**CLEC1B (C-type lectin domain family 1 member B), Homo sapiens**

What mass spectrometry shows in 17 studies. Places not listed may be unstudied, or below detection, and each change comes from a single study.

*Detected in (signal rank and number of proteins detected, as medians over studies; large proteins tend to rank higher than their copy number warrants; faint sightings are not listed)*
- platelets; rank 800 of 3300 (6 studies, 290 to 1200)
- blood platelets; rank 730 of 2600 (4 studies, 400 to 1900)
- thrombus; rank 660 of 1200 (1 study)
- blood; rank 1600 of 3400 (1 study)
- peripheral blood mononuclear cells; rank 2900 of 6300 (3 studies, 1100 to 3100)
- T cells; rank 2200 of 3400 (1 study)

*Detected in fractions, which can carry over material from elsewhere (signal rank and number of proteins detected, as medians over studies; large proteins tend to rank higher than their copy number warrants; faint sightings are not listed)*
- platelets, secretome; rank 420 of 1900 (1 study)